Tb927.11.14950 zinc finger protein 2 in Trypanosoma brucei

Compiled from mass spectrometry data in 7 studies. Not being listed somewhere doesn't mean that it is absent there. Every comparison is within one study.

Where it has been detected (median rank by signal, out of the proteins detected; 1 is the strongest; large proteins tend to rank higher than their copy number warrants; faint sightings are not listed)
* bloodstream form: no. 380 of 3900 (1 study)
* cultured cells: no. 620 of 3700 (4 studies, 240 to 1700)

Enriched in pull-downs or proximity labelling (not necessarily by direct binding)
* streptavidin pull-downs of biotinylated proteins from Trypanosoma brucei bloodstream-form cells; PABP1-TurboID pull-down vs untagged wild-type control: quantified only in PABP1 bait (n=3)
* streptavidin pull-downs from soluble fraction of Trypanosoma brucei procyclic cells; Y14-TurboID pull-down vs parental control: quantified only in Y14 (n=2)